**Mmd (Monocyte to macrophage differentiation factor) in Rattus norvegicus [Q719N3]**

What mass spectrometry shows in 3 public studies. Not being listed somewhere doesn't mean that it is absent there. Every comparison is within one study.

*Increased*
  angiotumoroid (tumor cells plus microvascular fragments) vs microvascular fragment spheroid — angiotumoroids of primary rat breast tumor cells co-cultured with adipose-derived microvascular fragments in low-attachment culture vs spheroids of rat adipose-derived microvascular fragments grown in low-attachment culture — quantified only in Angiotumoroid (n=4)
  3D spheroid culture vs 2D monolayer culture — primary cells from DMBA-induced mammary tumours of female Wistar rats, expanded in culture — 3.4× (n=5)

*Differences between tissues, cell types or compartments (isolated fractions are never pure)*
  cytoplasm vs total lysate — Rattus norvegicus INS-1E cells — 2.1× higher (n=3)